# Persistent organic pollutants in human liver versus visceral adipose tissue in adolescents with severe obesity

Liver and omental fat were sampled from the same adolescents during bariatric surgery. Both were analysed by targeted gas chromatography with high-resolution mass spectrometry for persistent organic pollutants, including organochlorine pesticides, PCBs and PBDE flame retardants. Because these chemicals are lipophilic, they are expected to partition into fat-rich tissue.

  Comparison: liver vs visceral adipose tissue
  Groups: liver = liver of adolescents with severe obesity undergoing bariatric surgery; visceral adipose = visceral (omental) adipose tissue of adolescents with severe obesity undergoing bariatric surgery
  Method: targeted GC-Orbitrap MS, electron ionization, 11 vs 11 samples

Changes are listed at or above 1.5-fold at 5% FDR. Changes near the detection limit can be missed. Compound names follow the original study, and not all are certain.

Of 6 compounds compared, none was higher and 4 lower in “liver” than in “visceral adipose”.

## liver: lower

| name | factor |
| --- | --- |
| p,p'-DDE | 7.3-fold |
| PBDE 47 | 5.5-fold |
| Hexachlorobenzene | 5.5-fold |
| PCB 153 | 2.3-fold |

p,p'-DDE, PBDE 47, hexachlorobenzene and PCB 153 are all about 2- to 7-fold lower in liver than in visceral fat. This fits with liver holding far less lipid per gram than adipose tissue. Many compounds were not detected in liver, so fewer could be compared.